**LOC_Os11g07830 (Dirigent protein) in Oryza sativa**

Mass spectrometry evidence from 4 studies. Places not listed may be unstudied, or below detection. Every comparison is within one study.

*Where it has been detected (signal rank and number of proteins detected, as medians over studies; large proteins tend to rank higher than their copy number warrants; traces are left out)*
* leaf [no. 1300 of 7500 (3 studies, 960 to 3000)]
* shoot [no. 1400 of 4300 (1 study)]
* shoot (Oryza sativa with Rhizoctonia solani) [no. 1700 of 4300 (1 study)]